EGC2 (EG45-like domain containing protein 2) in Arabidopsis thaliana [Q9ZV52]

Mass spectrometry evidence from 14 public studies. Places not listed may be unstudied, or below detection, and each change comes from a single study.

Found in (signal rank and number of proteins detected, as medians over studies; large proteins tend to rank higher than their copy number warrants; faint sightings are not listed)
- whole plant | rank 2800 of 4600 (3 studies, 2100 to 5900)

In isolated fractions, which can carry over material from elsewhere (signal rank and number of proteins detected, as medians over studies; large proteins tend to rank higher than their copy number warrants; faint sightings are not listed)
- rosette, apoplast | rank 39 of 780 (1 study)
- leaf apoplast, apoplastic fluid (Arabidopsis thaliana with Albugo candida) | rank 410 of 2000 (1 study)
- chloroplasts | rank 700 of 3700 (1 study)
- leaf apoplast, apoplastic fluid (Arabidopsis thaliana with Albugo laibachii) | rank 520 of 2000 (1 study)

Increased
- combined high light and chilling stress (72 h) vs control conditions, in Col-0, in rosette leaves of Arabidopsis thaliana Col-0 plants: quantified only in Col-0 stress (n=3)
- ciaf1-1 mutant vs wild type Col-0, in leaves of mature rosette of Arabidopsis thaliana: 1.4-fold (n=2)
- iron deficiency vs control, in rosette leaves of hydroponically grown Arabidopsis thaliana Col-0 plants: 4.5-fold (n=4)
- pNHP1 line vs wild type, in leaves of 28-day-old Arabidopsis thaliana plants: 11-fold (n=3)
- pNHP2 line vs wild type, in leaves of 28-day-old Arabidopsis thaliana plants: 12-fold (n=3)
- snap33-1 mutant vs wild type, in 12-day-old Arabidopsis thaliana seedlings: 11-fold (n=3)
- var1-1 mutant vs wild type, under cold stress at 12 °C, in whole Arabidopsis thaliana plants: quantified only in var1 cold (n=3)
- nitrogen starvation vs control with nitrogen, in atg7 knockout, in Arabidopsis thaliana plants: 4-fold (n=4)

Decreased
- 48 h phosphate resupply vs continued phosphate starvation, in shoots of Arabidopsis thaliana seedlings: 4.4-fold (n=4)